Title: G1TX94, Matrin-3, Oryctolagus cuniculus

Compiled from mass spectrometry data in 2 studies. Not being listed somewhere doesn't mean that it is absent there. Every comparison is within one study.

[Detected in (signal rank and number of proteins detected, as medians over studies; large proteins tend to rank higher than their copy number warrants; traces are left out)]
heart left ventricle; #720 of 4300 (1 study)
liver (Oryctolagus cuniculus with Rabbit haemorrhagic disease virus); #480 of 1200 (1 study)
liver; #500 of 1100 (1 study)